## CTHT_0030140 – DNA-directed RNA polymerases I, II, and III subunit RPABC1 in Chaetomium thermophilum [G0S3P6]

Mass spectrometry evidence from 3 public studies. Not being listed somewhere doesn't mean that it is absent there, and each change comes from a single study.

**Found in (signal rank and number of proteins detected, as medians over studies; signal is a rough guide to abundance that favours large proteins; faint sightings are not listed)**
  cultured cells  rank 1800 of 5000 (1 study)
  mycelium  rank 1900 of 3700 (1 study)

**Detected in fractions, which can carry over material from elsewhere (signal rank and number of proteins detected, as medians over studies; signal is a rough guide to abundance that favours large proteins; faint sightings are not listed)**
  cultured cells, high-molecular-weight SEC fractions  rank 480 of 3000 (1 study)